# Neurospora crassa NCU00584 Thioesterase domain-containing protein [Q7SI66]

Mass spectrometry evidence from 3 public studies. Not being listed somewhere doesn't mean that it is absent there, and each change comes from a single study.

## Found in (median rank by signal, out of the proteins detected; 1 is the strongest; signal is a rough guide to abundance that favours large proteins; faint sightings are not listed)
- mycelium | #1900 of 3600 (1 study)
- cultured cells | #1900 of 3200 (2 studies, 1700 to 2000)
- conidia | #2300 of 3600 (1 study)